# Staphylococcus aureus SAOUHSC_00748, ABC transporter domain-containing protein

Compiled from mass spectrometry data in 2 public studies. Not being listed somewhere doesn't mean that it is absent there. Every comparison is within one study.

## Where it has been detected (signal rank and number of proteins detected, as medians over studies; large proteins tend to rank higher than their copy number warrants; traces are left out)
• cultured cells: no. 900 of 1400 (1 study)

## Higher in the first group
• monensin-resistant mutant 1 vs susceptible parent strain — Staphylococcus aureus USA300 JE2 strains grown in Mueller-Hinton broth — 1.3× (n=2)
• monensin-resistant mutant 2 vs susceptible parent strain — Staphylococcus aureus USA300 JE2 strains grown in Mueller-Hinton broth — 1.5× (n=2)
• monensin-resistant mutant 3 vs susceptible parent strain — Staphylococcus aureus USA300 JE2 strains grown in Mueller-Hinton broth — 2.3× (n=2)
• monensin-resistant mutant 4 vs susceptible parent strain — Staphylococcus aureus USA300 JE2 strains grown in Mueller-Hinton broth — 1.4× (n=2)

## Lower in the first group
• ciprofloxacin-resistant vs ciprofloxacin-sensitive strain, both in TSB medium — ciprofloxacin-resistant Staphylococcus aureus (strain NCTC 8325 background) vs ciprofloxacin-sensitive Staphylococcus aureus (strain NCTC 8325 background) — 2× (n=3)